C.Elegans Chromodomain protein (cec-10), Caenorhabditis elegans [Q9N4L7]

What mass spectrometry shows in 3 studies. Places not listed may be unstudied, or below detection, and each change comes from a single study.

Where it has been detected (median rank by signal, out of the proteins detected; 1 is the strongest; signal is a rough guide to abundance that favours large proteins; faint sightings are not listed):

young adult  #3200 of 5400 (1 study)
whole animal  #2900 of 4300 (1 study)

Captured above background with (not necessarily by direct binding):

DAF-16::TurboID pull-down in daf-2(e1370) vs control line pull-down [streptavidin pull-downs of biotinylated proteins from whole Caenorhabditis elegans animals]: quantified only in DAF-16 daf-2 (n=3)